Title: N-Palmitoylserine

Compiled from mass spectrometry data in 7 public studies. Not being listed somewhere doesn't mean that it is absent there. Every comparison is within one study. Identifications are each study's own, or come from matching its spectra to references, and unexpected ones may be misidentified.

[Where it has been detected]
- blood plasma (Homo sapiens) | 4 studies
- blood serum (Homo sapiens) | 1 study
- blood serum (Homo sapiens with Plasmodium falciparum) | 1 study
- feces (Homo sapiens) | 1 study
- rumen fluid (Ovis aries) | 1 study
- hippocampus (Rattus norvegicus) | 1 study

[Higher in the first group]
- low-dose glucagon infusion 4 h vs before infusion, in blood plasma of healthy adults with overweight or obesity: 2.3× (n=11)
- high-dose glucagon infusion 4 h vs before infusion, in blood plasma of healthy adults with overweight or obesity: 3× (n=10)